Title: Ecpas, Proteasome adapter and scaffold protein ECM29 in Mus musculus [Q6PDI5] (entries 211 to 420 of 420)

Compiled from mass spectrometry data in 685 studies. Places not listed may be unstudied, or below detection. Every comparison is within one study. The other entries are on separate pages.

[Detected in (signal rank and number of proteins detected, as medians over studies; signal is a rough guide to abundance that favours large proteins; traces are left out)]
colon — rank 1600 of 3900 (9 studies, middle half 1100 to 1600)
alveolar type 2 cells — rank 1600 of 3700 (1 study)
GT1-7 cells — rank 1600 of 3700 (1 study)
naive CD4+ T cells — rank 1600 of 3800 (3 studies, 1400 to 1800)
macrophages — rank 1900 of 5500 (2 studies, 1700 to 2100)
neural retina — rank 2000 of 6200 (2 studies, 1900 to 2200)
neuroblastoma tumor — rank 2300 of 8200 (2 studies, 1200 to 3500)
activated T cells — rank 1200 of 2300 (1 study)
peripheral nerve — rank 1400 of 2900 (1 study)
paw skin — rank 2200 of 6900 (2 studies)
heart infarct border zone — rank 1400 of 2900 (1 study)
stomach — rank 2300 of 7700 (3 studies, 2300 to 2600)
forepaw — rank 1600 of 3500 (1 study)
kidney glomerulus — rank 2500 of 8800 (1 study)
Pfa1 embryonic fibroblasts — rank 1200 of 1900 (1 study)
forebrain excitatory neurons — rank 1800 of 4700 (1 study)
visceral adipose tissue — rank 2500 of 8700 (1 study)
subcutaneous adipose tissue — rank 2100 of 6200 (2 studies, 1900 to 2300)
cecal submucosal edema — rank 1200 of 2100 (1 study)
aortic arch — rank 1100 of 1700 (1 study)
calvarial osteoblasts — rank 1900 of 4800 (1 study)
intestinal crypts — rank 1700 of 3800 (2 studies, 1500 to 1900)
lung tumor-derived cells — rank 1200 of 1800 (1 study)
ventral tegmental area — rank 1600 of 3200 (1 study)
thoracic aorta — rank 2500 of 7900 (1 study)
cultured microglia — rank 2400 of 7000 (1 study)
microglia — rank 2100 of 5600 (10 studies, middle half 1900 to 2600)
Paneth cells — rank 1900 of 4600 (1 study)
hippocampus — rank 2000 of 4900 (30 studies, middle half 1600 to 2800)
lung adenocarcinoma cells — rank 2100 of 5500 (1 study)
embryonic stem cells — rank 2000 of 5000 (21 studies, middle half 1500 to 2500)
kidney — rank 2200 of 5800 (20 studies, middle half 1200 to 2600)
cortex — rank 2100 of 5400 (2 studies, 1900 to 2300)
striatum — rank 2200 of 5700 (7 studies, 1200 to 3500)
lung — rank 2300 of 6300 (15 studies, middle half 1600 to 2600)
sciatic nerve — rank 2300 of 6400 (5 studies, 620 to 2700)
tail tendon — rank 1400 of 2300 (1 study)
brainstem — rank 2100 of 5000 (2 studies, 1900 to 2200)
Paneth cells (Mus musculus with Salmonella enterica) — rank 2000 of 4600 (1 study)
tendon — rank 1800 of 3600 (1 study)
olfactory bulb — rank 2100 of 4800 (2 studies, 1800 to 2400)
naive CD8+ T cells — rank 2100 of 4700 (2 studies, 1900 to 2200)
hippocampal CA pyramidal cell layer — rank 1800 of 3800 (1 study)
blood basophils — rank 1900 of 3700 (1 study)
retina — rank 2300 of 5400 (6 studies, 840 to 4000)
small intestine — rank 2400 of 6000 (2 studies, 2300 to 2400)
back skin — rank 1900 of 3600 (1 study)
primary neurons — rank 3000 of 9200 (1 study)
corpus callosum — rank 2200 of 5100 (2 studies, 1600 to 2800)
mixed forebrain culture — rank 1800 of 3300 (1 study)
mammary tumor cells — rank 1600 of 2700 (1 study)
blood plasma — rank 1500 of 2400 (1 study)
J774A.1 cells — rank 2400 of 5900 (1 study)
glomerulus — rank 2300 of 5100 (4 studies, 1300 to 3800)
brain endothelial cells — rank 2400 of 5500 (3 studies, 2100 to 3200)
dentate gyrus granule cell layer — rank 2000 of 3700 (1 study)
pluripotent stem cells — rank 2700 of 7000 (1 study)
cerebellum — rank 2500 of 5700 (8 studies, middle half 1800 to 2800)
aorta — rank 2200 of 4600 (2 studies, 1900 to 2600)
astrocytes — rank 2700 of 6800 (2 studies, 1500 to 4000)
aortic root — rank 1600 of 2400 (1 study)
primary hepatocytes — rank 2300 of 4900 (2 studies, 1800 to 2900)
brown adipose tissue — rank 2300 of 4700 (8 studies, middle half 1800 to 2500)
spleen T cells — rank 1900 of 3300 (1 study)
circle of Willis — rank 2100 of 4000 (1 study)
large intestine — rank 2900 of 7300 (1 study)
C2C12 myotubes — rank 2100 of 3800 (3 studies, 1400 to 2600)
frontal cortex — rank 2500 of 5400 (2 studies, 2300 to 2800)
subcutaneous white adipose tissue — rank 2700 of 6100 (3 studies, 2400 to 3200)
pancreatic epithelial cells — rank 2600 of 5400 (1 study)
saliva — rank 1900 of 2700 (1 study)
forearm bone — rank 2900 of 6400 (1 study)
induced regulatory T cells — rank 2300 of 3800 (1 study)
adipose tissue — rank 3000 of 6500 (1 study)
nucleus pulposus — rank 2400 of 4300 (1 study)
gonadal adipose tissue — rank 3000 of 6400 (1 study)
pelvis — rank 3000 of 6100 (1 study)
marginal zone B cells — rank 2700 of 4900 (1 study)
CGR8 cells — rank 3000 of 6000 (1 study)
splenic marginal zone B cells — rank 2700 of 4900 (1 study)
small cell lung cancer cells — rank 2900 of 5700 (1 study)
peritoneal exudate cells — rank 2700 of 4700 (1 study)
cortical cultures — rank 2600 of 4200 (1 study)
femur — rank 3100 of 6200 (1 study)
calvaria — rank 2700 of 4600 (1 study)
cortical cultures (Mus musculus with Human alphaherpesvirus 1) — rank 2600 of 4100 (1 study)
peritoneal mast cells — rank 2900 of 4700 (1 study)
liver-recruited macrophages — rank 2900 of 4600 (1 study)
splenic red pulp macrophages — rank 3400 of 6400 (1 study)
inhibitory forebrain neurons — rank 2600 of 3800 (1 study)
pancreatic cancer cells — rank 3800 of 7100 (1 study)
kidney tubules — rank 3500 of 6100 (2 studies, 3500 to 3600)
pancreatic cancer organoids — rank 3400 of 5100 (1 study)

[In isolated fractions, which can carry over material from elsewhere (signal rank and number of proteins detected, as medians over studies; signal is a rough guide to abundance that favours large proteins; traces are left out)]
gastrocnemius muscle, soluble fraction — rank 150 of 4300 (1 study)
blood plasma, extracellular vesicles — rank 91 of 1500 (1 study)
tail tendon, high salt/SDS extract — rank 82 of 1100 (1 study)
primary myoblasts, cytoplasm — rank 200 of 3800 (1 study)
M1 myeloid leukemia cells, cell surface — rank 180 of 990 (1 study)
lung, extracellular vesicles — rank 340 of 3600 (1 study)
heart, membranes — rank 450 of 4900 (1 study)
gonadal white adipocytes, culture medium — rank 630 of 6900 (1 study)
T-cell blasts, exosomes — rank 460 of 3100 (1 study)
J774 macrophages, light membranes — rank 490 of 3100 (1 study)
liver, nuclear extract — rank 720 of 6500 (1 study)
intestinal organoids, mitochondria — rank 470 of 2700 (1 study)
dermal microvascular endothelial cells, extracellular vesicles — rank 530 of 3300 (1 study)
lung, nuclear extract — rank 800 of 7400 (1 study)
bone marrow, cytoplasm — rank 850 of 7300 (1 study)
epiblast stem cells, chromatin — rank 650 of 4000 (1 study)
pancreas, soluble fraction — rank 650 of 4000 (1 study)
cortical neurons, membranes — rank 480 of 2100 (1 study)
skeletal muscle, cytosol — rank 420 of 1500 (1 study)
embryonic stem cells, chromatin — rank 1000 of 7900 (1 study)
embryonic stem cells, nucleus — rank 750 of 4200 (1 study)
mesothelial cells, cytosol — rank 760 of 4200 (1 study)
cerebral cortex, synaptoneurosomes — rank 1100 of 8600 (1 study)
early differentiated embryonic stem cells, chromatin — rank 790 of 4200 (1 study)
embryonic fibroblasts, cytoplasm — rank 570 of 2000 (1 study)
embryonic fibroblasts, membranes — rank 790 of 3700 (1 study)
small intestinal epithelial cells, cytosol — rank 960 of 4900 (1 study)
C2C12 cells, cytoplasm — rank 1100 of 6900 (1 study)
liver, cytoplasm — rank 1100 of 6600 (1 study)
kidney, nuclear extract — rank 1300 of 7200 (1 study)
MH-S cells, extracellular vesicles — rank 1100 of 4300 (1 study)
heart left ventricle, soluble fraction — rank 1100 of 3800 (1 study)
brain, membranes — rank 1200 of 4300 (2 studies, 970 to 1400)
liver, post-nuclear supernatant — rank 1100 of 3800 (1 study)
retina, membranes — rank 1200 of 4200 (1 study)
bone marrow neutrophils, neutrophil extracellular traps — rank 1300 of 4600 (1 study)
bone marrow, membranes — rank 2000 of 8500 (1 study)
mesothelial cells, membranes — rank 1700 of 6000 (1 study)

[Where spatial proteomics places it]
cytosol — RAW264.7 cells
cytoplasm — liver

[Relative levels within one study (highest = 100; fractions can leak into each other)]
thymus 100, spleen 49, kidney 7
8-cell embryo 100, late 2-cell embryo 95, 4-cell embryo 93, morula 89, down to blastocyst 47
bone marrow 100, spleen 96, stomach 68, brain 61, down to kidney 36
fractions of neural stem cells: cytosol 100, whole 58, nucleus 11
fractions of 4T1 cells: large extracellular vesicles 100, small extracellular vesicles 95, blebbisomes 75, 2800 g pellet 44, down to motile vesicles 11

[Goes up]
secreted proteins in concentrated culture supernatant of mouse 9091 pancreatic cancer cells; trametinib plus nintedanib (3 days) vs untreated: 1.7-fold (n=3)
primary B cells from mouse lymph nodes, activated in culture; LPS + IL-4 stimulation vs naive: 2.1-fold (n=3)
primary B cells from mouse lymph nodes; activated vs naive: 1.6-fold (n=3)
CD19+ B cells sorted from lymph nodes of adult C57BL/6 mice; LPS and IL-4 (24 h) vs naive: 1.7-fold (n=3)
splenic CD23+ B cells from mice, purified and stimulated in vitro; TLR9 ligand added vs none, in wild-type B cells stimulated with anti-IgM and anti-CD40: 1.4-fold (n=4)
splenic CD23+ B cells from mice, purified and stimulated in vitro; TLR9 ligand added vs none, in Rock1 knockout B cells stimulated with anti-IgM and anti-CD40: 1.4-fold (n=4)
B cells purified from lymph nodes of adult C57BL/6 mice; anti-CD40 + IL-4 (40 h) vs naive: 1.7-fold (n=3)
B cells purified from lymph nodes of adult C57BL/6 mice; anti-IgM (40 h) vs naive: 1.9-fold (n=3)
B cells purified from lymph nodes of adult C57BL/6 mice; anti-IgM + anti-CD40 (40 h) vs naive: 2.3-fold (n=3)
B cells purified from lymph nodes of adult C57BL/6 mice; anti-IgM + anti-CD40 + IL-4 (40 h) vs naive: 2.3-fold (n=3)
B cells purified from lymph nodes of adult C57BL/6 mice; anti-IgM + IL-4 (40 h) vs naive: 2-fold (n=3)
CD8+ T cells from wild-type mice; CD3/CD28 stimulation for 48 h vs not stimulated, Foxk1 knockout: 2.8-fold (n=4)
mouse embryonic stem cells (E14TG2a) differentiated towards epiblast-like cells; 72 h of epiblast-like cell induction vs untreated: 1.7-fold (n=4)
epiblast-like cells differentiated for 48 h from mouse J1 embryonic stem cells vs naive mouse J1 embryonic stem cells cultured in 2i/LIF; epiblast-like cells (48 h differentiation) vs naive embryonic stem cells, both wild type: 1.8-fold (n=3)
mouse embryonic stem cell-derived gastruloids; 72 h vs 0 h: 1.5-fold (n=3)
mouse embryonic stem cell-derived gastruloids; 96 h vs 0 h: 1.8-fold (n=3)
mouse embryonic stem cell-derived gastruloids; 120 h vs 0 h: 2-fold (n=3)
cultured mouse keratinocytes co-cultured with dermal fibroblasts; Foxn1 overexpression vs GFP control, both in normoxia: 1.8-fold
cultured mouse keratinocytes co-cultured with dermal fibroblasts; Foxn1 overexpression vs GFP control, both in hypoxia: 2-fold
cytoplasmic fraction of livers from 3-month-old C57BL/6 mice; hepatocyte-specific Atg7 knockout vs control: 1.7-fold
naive CD4+ T cells purified from spleens of mice; 24 h activation with anti-CD3/CD28 vs resting, young mice: 2-fold (n=3)
oocytes isolated from mouse ovaries; postnatal day 5 vs day 2: 1.8-fold (n=6)
oocytes isolated from mouse ovaries; postnatal day 10 vs day 5: 1.5-fold (n=6)
oocytes isolated from mouse ovaries; postnatal day 15 vs day 10: 1.7-fold (n=6)

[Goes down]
blastocysts from C57BL/6J female x PWK/PhJ male mice, cultured in vitro from 8-cell embryos vs full-grown oocytes of C57BL/6J female mice; blastocyst vs full-grown oocyte: 3.9-fold (n=2)
brain of C57BL/6J mice; 4 weeks vs 1 week of age: 1.5-fold (n=9)
EpCAM+ colonic epithelial cells sorted from distal colon of C57BL/6 mice; wild-type C. rodentium-attached cells (6 dpi) vs uninfected: 2-fold (n=3)
EpCAM+ colonic epithelial cells sorted from distal colon of C57BL/6 mice; CRM12 C. rodentium-attached cells (6 dpi) vs uninfected: 1.9-fold (n=3)
EpCAM+ colonic epithelial cells sorted from distal colon of C57BL/6 mice; C. rodentium-attached vs non-attached cells, wild-type infection at 6 dpi: 1.3-fold (n=3)
EpCAM+ colonic epithelial cells sorted from distal colon of C57BL/6 mice; C. rodentium-attached vs non-attached cells, CRM12 infection at 6 dpi: 1.4-fold (n=3)
mouse embryonic fibroblasts and early iPSC colonies during reprogramming with Yamanaka factors; CYLD-deficient vs wild-type, day 3 of reprogramming: 1.6-fold (n=3)
mouse embryonic fibroblasts and early iPSC colonies during reprogramming with Yamanaka factors; CYLD-deficient vs wild-type, day 4 of reprogramming: 1.6-fold (n=3)
female 1.8 XX mouse embryonic stem cells; XO vs XX wild type: 1.6-fold (n=6)
gastrocnemius muscle of adult male mice; COX10 knockout vs wild type: 1.8-fold (n=3)
matrix vesicles isolated from extracellular matrix of MC3T3-E1 mouse osteoblast cultures; day 21 vs day 7 of osteogenic differentiation: 1.3-fold (n=3)
oocyte-like cells (mini-oocytes) induced in culture from mouse embryonic stem cells vs fully grown oocytes collected from ovaries of mice; 4F mini-oocytes (day 21) vs in vivo fully grown oocytes: 3.2-fold (n=3)
oocyte-like cells (mini-oocytes) induced in culture from mouse embryonic stem cells vs fully grown oocytes collected from ovaries of mice; 8F mini-oocytes (day 21) vs in vivo fully grown oocytes: 2.6-fold (n=3)
neocortex lysate of CD-1 mice; P0 vs E17: 1.8-fold (n=3)
neural stem cells differentiated in culture from mouse E14 embryonic stem cells; Mettl9 knockout vs wild type: 1.8-fold (n=3)

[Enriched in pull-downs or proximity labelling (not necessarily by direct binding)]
Strep-Tactin pull-downs from short-term expanded primary CD4+ T cells of mice; CD5-OST pull-down vs wild-type control pull-down, not stimulated: 48-fold (n=3)
Strep-Tactin pull-downs from short-term expanded primary CD4+ T cells of mice; CD5-OST pull-down vs wild-type control pull-down, anti-CD3 and anti-CD4 stimulation for 30 s: 20-fold (n=3)
Strep-Tactin pull-downs from short-term expanded primary CD4+ T cells of mice; CD5-OST pull-down vs wild-type control pull-down, anti-CD3 and anti-CD4 stimulation for 120 s: 33-fold (n=3)
Strep-Tactin pull-downs from short-term expanded primary CD4+ T cells of mice; CD5-OST pull-down vs wild-type control pull-down, anti-CD3 and anti-CD4 stimulation for 300 s: 72-fold (n=3)
Strep-Tactin pull-downs from short-term expanded primary CD4+ T cells of mice; CD5-OST pull-down vs wild-type control pull-down, pervanadate for 300 s: 27-fold (n=3)
Strep-Tactin pull-downs from primary CD4+ T cells of mice; CD2-OST pull-down vs untagged wild-type control, non-stimulated: 13-fold (n=3)
Strep-Tactin pull-downs from short-term expanded OT-I CD8+ T cells of mice; CD3ζ-OST pull-down vs untagged control, both stimulated with N4 for 30 s: 3.3-fold (n=3)
streptavidin pull-downs from L3-L5 dorsal root ganglia of adult mice fed biotin water; Advillin-Cre TurboID vs Cre-negative control, both given biotin water: quantified only in TurboID neurons (n=8)
anti-FLAG pull-downs from Atg7 knockout mouse embryonic fibroblasts; ATG7(1) pull-down vs empty vector pull-down: 2.1-fold (n=3)
anti-FLAG pull-downs from Atg7 knockout mouse embryonic fibroblasts; ATG7(2) pull-down vs empty vector pull-down: 2.2-fold (n=3)
streptavidin pull-downs of biotinylated proteins from mouse RAW264.7 macrophage cells expressing TurboID; TurboID-TTP pull-down vs TurboID alone, both after LPS for 4 h: 2.1-fold (n=3)

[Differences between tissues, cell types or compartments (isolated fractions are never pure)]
extracellular vesicles from mouse 4T1 breast cancer cells; MoVes vs small EVs: 7.9-fold lower (n=3)
extracellular vesicles from mouse 4T1 breast cancer cells; MoVes vs large EVs: 11-fold lower (n=3)
Mus musculus; brain capillary fraction vs whole brain lysate: 3.2-fold lower (n=4)
Mus musculus; cTECs vs mTECs: 1.4-fold higher (n=3)
Mus musculus; distal vs proximal colon epithelium: 1.5-fold higher (n=4)
Mus musculus; dorsal spinal cord vs dorsal root ganglia: 1.5-fold lower (n=6)
FACS-sorted cells from mouse embryonic stem cell-derived gastruloids; BFP-positive vs reporter-negative cells: 2.2-fold lower (n=3)
Mus musculus nuclear extract; kidney vs liver, ZT4: 1.9-fold lower (n=3)
Mus musculus nuclear extract; kidney vs liver, ZT7: 1.7-fold lower (n=3)
Mus musculus; liver vs brain: 1.4-fold higher (n=2)
Mus musculus nuclear extract; lung vs liver, ZT7: 1.8-fold lower (n=3)
mouse neural stem cells; nucleus vs whole cell input: 5.3-fold lower (n=4)
mouse neural stem cells; nucleus vs cytosol: 9.4-fold lower (n=4)
Mus musculus; podocytes vs endothelial cells: 1.9-fold higher (n=5)
Mus musculus T-cell blasts; TIS vs parental cell lysate: 4.3-fold lower (n=3)
Mus musculus T-cell blasts; exosomes vs parental cell lysate: 6.2-fold higher (n=3)
Mus musculus T-cell blasts; TIS vs parental cell lysate: 75-fold lower (n=3)
Mus musculus T-cell blasts; exosomes vs parental cell lysate: 3.5-fold lower (n=3)
Mus musculus T-cell blasts; CD8+ vs CD4+ T-cell blast lysate: 1.9-fold higher (n=3)

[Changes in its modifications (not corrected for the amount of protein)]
S828 phosphorylation (Q6PDI5): mouse Ba/F3 pro-B cells expressing JAK2; EPO vs untreated, wild-type JAK2: 2.2-fold higher (n=4)
S828 phosphorylation (Q6PDI5): mouse Ba/F3 pro-B cells expressing JAK2; ruxolitinib and EPO vs EPO alone, wild-type JAK2: 2.6-fold lower (n=4)